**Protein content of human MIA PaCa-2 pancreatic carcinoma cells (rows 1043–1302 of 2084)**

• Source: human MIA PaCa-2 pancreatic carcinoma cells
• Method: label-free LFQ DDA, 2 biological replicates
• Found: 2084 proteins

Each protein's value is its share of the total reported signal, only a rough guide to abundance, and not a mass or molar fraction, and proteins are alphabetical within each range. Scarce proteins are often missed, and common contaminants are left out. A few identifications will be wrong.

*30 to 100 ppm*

| Gene name | Name |
| --- | --- |
| ABCD3 | ATP-binding cassette sub-family D member 3 |
| ABHD10 | Palmitoyl-protein thioesterase ABHD10, mitochondrial |
| ACP1 | Low molecular weight phosphotyrosine protein phosphatase |
| ACY1 | Aminoacylase-1 |
| ADRM1 | Proteasomal ubiquitin receptor ADRM1 |
| ADSL | Adenylosuccinate lyase |
| AHNAK2 | Protein AHNAK2 |
| AIP | AH receptor-interacting protein |
| ALDH16A1 | Aldehyde dehydrogenase family 16 member A1 |
| ANKLE2 | Ankyrin repeat and LEM domain-containing protein 2 |
| AP2A2 | AP-2 complex subunit alpha-2 |
| AP3B1 | AP-3 complex subunit beta-1 |
| AP3D1 | AP-3 complex subunit delta-1 |
| APEH | Acylamino-acid-releasing enzyme |
| ARF6 | ADP-ribosylation factor 6 |
| ARPC5L | Actin-related protein 2/3 complex subunit 5-like protein |
| ATP5MG | ATP synthase F(0) complex subunit g, mitochondrial |
| ATP5MK | ATP synthase F(0) complex subunit k, mitochondrial |
| BAG2 | BAG family molecular chaperone regulator 2 |
| BAG6 | Large proline-rich protein BAG6 |
| BANF1 | Barrier-to-autointegration factor |
| BLMH | Bleomycin hydrolase |
| BOP1 | Ribosome biogenesis protein BOP1 |
| CALD1 | Caldesmon |
| CCAR1 | Cell division cycle and apoptosis regulator protein 1 |
| CCDC124 | Coiled-coil domain-containing protein 124 |
| CD59 | CD59 glycoprotein |
| CDC5L | Cell division cycle 5-like protein |
| CELF1 | CUGBP Elav-like family member 1 |
| CHCHD2/CHCHD2P9 | Coiled-coil-helix-coiled-coil-helix domain-containing protein 2 |
| CHMP4B | Charged multivesicular body protein 4b |
| CKAP5 | Cytoskeleton-associated protein 5 |
| CLINT1 | Clathrin interactor 1 |
| CLIP1 | CAP-Gly domain-containing linker protein 1 |
| CLUH | Clustered mitochondria homolog |
| COL3A1 | Collagen alpha-1(III) chain |
| COPE | Coatomer subunit epsilon |
| COPS2 | COP9 signalosome complex subunit 2 |
| COPS3 | COP9 signalosome complex subunit 3 |
| COPS4 | COP9 signalosome complex subunit 4 |
| COPS5 | COP9 signalosome complex subunit 5 |
| COPS6 | COP9 signalosome complex subunit 6 |
| COQ6 | Ubiquinone biosynthesis monooxygenase COQ6, mitochondrial |
| COX6B1 | Cytochrome c oxidase subunit 6B1 |
| CPOX | Oxygen-dependent coproporphyrinogen-III oxidase, mitochondrial |
| CRAT | Carnitine O-acetyltransferase |
| CRIP2 | Cysteine-rich protein 2 |
| CRK | Adapter molecule crk |
| CRKL | Crk-like protein |
| CSTF1 | Cleavage stimulation factor subunit 1 |
| CSTF2 | Cleavage stimulation factor subunit 2 |
| CTBP1 | C-terminal-binding protein 1 |
| CTNND1 | Catenin delta-1 |
| CTSA | Lysosomal protective protein |
| CUL4B | Cullin-4B |
| DBNL | Drebrin-like protein |
| DCTN1 | Dynactin subunit 1 |
| DCTPP1 | dCTP pyrophosphatase 1 |
| DCXR | L-xylulose reductase |
| DDAH1 | N(G),N(G)-dimethylarginine dimethylaminohydrolase 1 |
| DDX27 | Probable ATP-dependent RNA helicase DDX27 |
| DDX39A | ATP-dependent RNA helicase DDX39A |
| DDX47 | Probable ATP-dependent RNA helicase DDX47 |
| DIAPH1 | Protein diaphanous homolog 1 |
| DNAJC7 | DnaJ homolog subfamily C member 7 |
| DRG1 | Developmentally-regulated GTP-binding protein 1 |
| DUT | Deoxyuridine 5'-triphosphate nucleotidohydrolase, mitochondrial |
| DYNC1LI1 | Cytoplasmic dynein 1 light intermediate chain 1 |
| ECI1 | Enoyl-CoA delta isomerase 1, mitochondrial |
| EDC4 | Enhancer of mRNA-decapping protein 4 |
| EDF1 | Endothelial differentiation-related factor 1 |
| EEA1 | Early endosome antigen 1 |
| EIF2A | Eukaryotic translation initiation factor 2A |
| EMG1 | Ribosomal RNA small subunit methyltransferase NEP1 |
| ENSA | Alpha-endosulfine |
| ERLIN2 | Erlin-2 |
| FAF2 | FAS-associated factor 2 |
| FDPS | Farnesyl pyrophosphate synthase |
| FECH | Ferrochelatase, mitochondrial |
| FLII | Protein flightless-1 homolog |
| FLOT1 | Flotillin-1 |
| FLYWCH2 | FLYWCH family member 2 |
| FSCN1 | Fascin |
| FTSJ3 | pre-rRNA 2'-O-ribose RNA methyltransferase FTSJ3 |
| G3BP2 | Ras GTPase-activating protein-binding protein 2 |
| GAPVD1 | GTPase-activating protein and VPS9 domain-containing protein 1 |
| GAR1 | H/ACA ribonucleoprotein complex subunit 1 |
| GATD3 | Glutamine amidotransferase-like class 1 domain-containing protein 3, mitochondrial |
| GBE1 | 1,4-alpha-glucan-branching enzyme |
| GDF15 | Growth/differentiation factor 15 |
| GFM1 | Elongation factor G, mitochondrial |
| GLG1 | Golgi apparatus protein 1 |
| GLS | Glutaminase kidney isoform, mitochondrial |
| GMFB | Glia maturation factor beta |
| GNL3 | Guanine nucleotide-binding protein-like 3 |
| GNPNAT1 | Glucosamine 6-phosphate N-acetyltransferase |
| GRB2 | Growth factor receptor-bound protein 2 |
| GRN | Progranulin |
| GRSF1 | G-rich sequence factor 1 |
| GRWD1 | Glutamate-rich WD repeat-containing protein 1 |
| HAT1 | Histone acetyltransferase type B catalytic subunit |
| HDGFL2 | Hepatoma-derived growth factor-related protein 2 |
| HEATR1 | HEAT repeat-containing protein 1 |
| HEXIM1 | Protein HEXIM1 |
| HSPBP1 | Hsp70-binding protein 1 |
| HUWE1 | E3 ubiquitin-protein ligase HUWE1 |
| IGF2R | Cation-independent mannose-6-phosphate receptor |
| IK | Protein Red |
| INF2 | Inverted formin-2 |
| IPO4 | Importin-4 |
| KLC1 | Kinesin light chain 1 |
| KPNA3 | Importin subunit alpha-4 |
| L2HGDH | L-2-hydroxyglutarate dehydrogenase, mitochondrial |
| LAMP1 | Lysosome-associated membrane glycoprotein 1 |
| LARP1 | La-related protein 1 |
| LETM1 | Mitochondrial proton/calcium exchanger protein |
| LPP | Lipoma-preferred partner |
| LSM6 | U6 snRNA-associated Sm-like protein LSm6 |
| LSM8 | U6 snRNA-associated Sm-like protein LSm8 |
| LUC7L3 | Luc7-like protein 3 |
| LYPLA1 | Acyl-protein thioesterase 1 |
| MAP2K1 | Dual specificity mitogen-activated protein kinase kinase 1 |
| MRE11 | Double-strand break repair protein MRE11 |
| MTCH2 | Mitochondrial carrier homolog 2 |
| MTHFD2 | Bifunctional methylenetetrahydrofolate dehydrogenase/cyclohydrolase, mitochondrial |
| MTREX | Exosome RNA helicase MTR4 |
| MYH14 | Myosin-14 |
| NAA10 | N-alpha-acetyltransferase 10 |
| NAPA | Alpha-soluble NSF attachment protein |
| NAT10 | RNA cytidine acetyltransferase |
| NCAPD2 | Condensin complex subunit 1 |
| NCEH1 | Neutral cholesterol ester hydrolase 1 |
| NDRG3 | Protein NDRG3 |
| NDUFA5 | NADH dehydrogenase [ubiquinone] 1 alpha subcomplex subunit 5 |
| NDUFAF2 | NADH dehydrogenase [ubiquinone] 1 alpha subcomplex assembly factor 2 |
| NDUFAF3 | NADH dehydrogenase [ubiquinone] 1 alpha subcomplex assembly factor 3 |
| NDUFS3 | NADH dehydrogenase [ubiquinone] iron-sulfur protein 3, mitochondrial |
| NDUFS6 | NADH dehydrogenase [ubiquinone] iron-sulfur protein 6, mitochondrial |
| NEK9 | Serine/threonine-protein kinase Nek9 |
| NHP2 | H/ACA ribonucleoprotein complex subunit 2 |
| NPC2 | NPC intracellular cholesterol transporter 2 |
| NPLOC4 | Nuclear protein localization protein 4 homolog |
| NQO2 | Ribosyldihydronicotinamide dehydrogenase [quinone] |
| NT5E | 5'-nucleotidase |
| NUDCD2 | NudC domain-containing protein 2 |
| NUP153 | Nuclear pore complex protein Nup153 |
| NUP50 | Nuclear pore complex protein Nup50 |
| NUP98 | Nuclear pore complex protein Nup98-Nup96 |
| OGDH | 2-oxoglutarate dehydrogenase complex component E1 |
| OSBP | Oxysterol-binding protein 1 |
| OXCT1 | Succinyl-CoA:3-ketoacid coenzyme A transferase 1, mitochondrial |
| PBK | Lymphokine-activated killer T-cell-originated protein kinase |
| PCNP | PEST proteolytic signal-containing nuclear protein |
| PCYT1A | Choline-phosphate cytidylyltransferase A |
| PDHX | Pyruvate dehydrogenase protein X component, mitochondrial |
| PDXK | Pyridoxal kinase |
| PES1 | Pescadillo homolog |
| PFDN1 | Prefoldin subunit 1 |
| PGM1 | Phosphoglucomutase-1 |
| PHF5A | PHD finger-like domain-containing protein 5A |
| PIN1 | Peptidyl-prolyl cis-trans isomerase NIMA-interacting 1 |
| PITPNB | Phosphatidylinositol transfer protein beta isoform |
| PITRM1 | Presequence protease, mitochondrial |
| PLOD3 | Multifunctional procollagen lysine hydroxylase and glycosyltransferase LH3 |
| PLPBP | Pyridoxal phosphate homeostasis protein |
| PMPCA | Mitochondrial-processing peptidase subunit alpha |
| PNN | Pinin |
| PODXL | Podocalyxin |
| POFUT1 | GDP-fucose protein O-fucosyltransferase 1 |
| POLR2E | DNA-directed RNA polymerases I, II, and III subunit RPABC1 |
| PPA2 | Inorganic pyrophosphatase 2, mitochondrial |
| PPID | Peptidyl-prolyl cis-trans isomerase D |
| PPME1 | Protein phosphatase methylesterase 1 |
| PPP1R14B | Protein phosphatase 1 regulatory subunit 14B |
| PPP1R7 | Protein phosphatase 1 regulatory subunit 7 |
| PPP2R5D | Serine/threonine-protein phosphatase 2A 56 kDa regulatory subunit delta isoform |
| PPP5C | Serine/threonine-protein phosphatase 5 |
| PRPF4 | U4/U6 small nuclear ribonucleoprotein Prp4 |
| PRPF6 | Pre-mRNA-processing factor 6 |
| PSIP1 | PC4 and SFRS1-interacting protein |
| PSMD10 | 26S proteasome non-ATPase regulatory subunit 10 |
| PTPN11 | Tyrosine-protein phosphatase non-receptor type 11 |
| QDPR | Dihydropteridine reductase |
| RAB14 | Ras-related protein Rab-14 |
| RANBP3 | Ran-binding protein 3 |
| RBM3 | RNA-binding protein 3 |
| RIDA | 2-iminobutanoate/2-iminopropanoate deaminase |
| RNPS1 | RNA-binding protein with serine-rich domain 1 |
| RPN2 | Dolichyl-diphosphooligosaccharide--protein glycosyltransferase subunit 2 |
| RPRD1B | Regulation of nuclear pre-mRNA domain-containing protein 1B |
| RRP12 | RRP12-like protein |
| SART1 | U4/U6.U5 tri-snRNP-associated protein 1 |
| SART3 | Spliceosome associated factor 3, U4/U6 recycling protein |
| SBDS | Ribosome maturation protein SBDS |
| SDF4 | 45 kDa calcium-binding protein |
| SEC16A | Protein transport protein Sec16A |
| SEC23A | Protein transport protein Sec23A |
| SEC23IP | SEC23-interacting protein |
| SEC24C | Protein transport protein Sec24C |
| SEC31A | Protein transport protein Sec31A |
| SEPHS1 | Selenide, water dikinase 1 |
| SF3A2 | Splicing factor 3A subunit 2 |
| SF3B6 | Splicing factor 3B subunit 6 |
| SLC1A5 | Neutral amino acid transporter B(0) |
| SLC25A11 | Mitochondrial 2-oxoglutarate/malate carrier protein |
| SLK | STE20-like serine/threonine-protein kinase |
| SMAP | Small acidic protein |
| SMC2 | Structural maintenance of chromosomes protein 2 |
| SNW1 | SNW domain-containing protein 1 |
| SNX1 | Sorting nexin-1 |
| SNX12 | Sorting nexin-12 |
| SNX6 | Sorting nexin-6 |
| SON | Protein SON |
| SRP68 | Signal recognition particle subunit SRP68 |
| SRPK1 | SRSF protein kinase 1 |
| SRRM1 | Serine/arginine repetitive matrix protein 1 |
| STAT1 | Signal transducer and activator of transcription 1-alpha/beta |
| STK24 | Serine/threonine-protein kinase 24 |
| SUCLA2 | Succinate--CoA ligase [ADP-forming] subunit beta, mitochondrial |
| SUGP2 | SURP and G-patch domain-containing protein 2 |
| SYAP1 | Synapse-associated protein 1 |
| TACO1 | Translational activator of cytochrome c oxidase 1 |
| TBCB | Tubulin-folding cofactor B |
| TBL1XR1 | F-box-like/WD repeat-containing protein TBL1XR1 |
| TECR | Very-long-chain enoyl-CoA reductase |
| TICAM2/TMED7 | TIR domain-containing adapter molecule 2 |
| TIGAR | Fructose-2,6-bisphosphatase TIGAR |
| TIMM50 | Mitochondrial import inner membrane translocase subunit TIM50 |
| TIMM9 | Mitochondrial import inner membrane translocase subunit Tim9 |
| TIPRL | TIP41-like protein |
| TMOD3 | Tropomodulin-3 |
| TMX1 | Thioredoxin-related transmembrane protein 1 |
| TNPO3 | Transportin-3 |
| TP53 | Cellular tumor antigen p53 |
| TP53BP1 | TP53-binding protein 1 |
| TP53I3 | Quinone oxidoreductase PIG3 |
| TPM1 | Tropomyosin alpha-1 chain |
| TPP2 | Tripeptidyl-peptidase 2 |
| TRIP13 | Pachytene checkpoint protein 2 homolog |
| TSFM | Elongation factor Ts, mitochondrial |
| TTC1 | Tetratricopeptide repeat protein 1 |
| TWF2 | Twinfilin-2 |
| U2SURP | U2 snRNP-associated SURP motif-containing protein |
| UBA3 | NEDD8-activating enzyme E1 catalytic subunit |
| UBE2I | SUMO-conjugating enzyme UBC9 |
| UBLCP1 | Ubiquitin-like domain-containing CTD phosphatase 1 |
| UBTF | Nucleolar transcription factor 1 |
| UGDH | UDP-glucose 6-dehydrogenase |
| UNC45A | Protein unc-45 homolog A |
| UQCRB | Cytochrome b-c1 complex subunit 7 |
| UQCRH | Cytochrome b-c1 complex subunit 6, mitochondrial |
| USP10 | Ubiquitin carboxyl-terminal hydrolase 10 |
| USP7 | Ubiquitin carboxyl-terminal hydrolase 7 |
| WBP11 | WW domain-binding protein 11 |
| WDR12 | Ribosome biogenesis protein WDR12 |
| WDR5 | WD repeat-containing protein 5 |
| XPO5 | Exportin-5 |
| YTHDF2 | YTH domain-containing family protein 2 |
| ZC3H15 | Zinc finger CCCH domain-containing protein 15 |
| ZNF638 | Zinc finger protein 638 |